Title: CELE_F40F8.11 – NADAR domain-containing protein in Caenorhabditis elegans

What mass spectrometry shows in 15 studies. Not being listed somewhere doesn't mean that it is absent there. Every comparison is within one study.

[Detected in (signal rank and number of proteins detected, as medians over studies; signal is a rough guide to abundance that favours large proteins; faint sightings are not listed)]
• gonad — #1200 of 2500 (1 study)
• whole animal — #2100 of 5000 (3 studies, 2000 to 2300)
• whole body — #2500 of 5100 (4 studies, 1900 to 3400)
• young adult — #2600 of 5200 (2 studies, 2400 to 2900)
• whole organism — #2700 of 4800 (4 studies, 1800 to 3400)

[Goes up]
• day 6 vs day 0, wild type — insoluble protein aggregates from Caenorhabditis elegans — 1.6x (n=3)

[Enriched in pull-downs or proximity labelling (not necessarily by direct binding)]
• UV-crosslinked vs non-crosslinked oligo(dT) capture, wild type — oligo(dT) pull-downs from young adult wild-type Caenorhabditis elegans worms — 140x (n=2)
• UV-crosslinked vs non-crosslinked oligo(dT) capture, vhl-1(ok161) mutant — oligo(dT) pull-downs from young adult vhl-1(ok161) mutant Caenorhabditis elegans worms — 17x (n=2)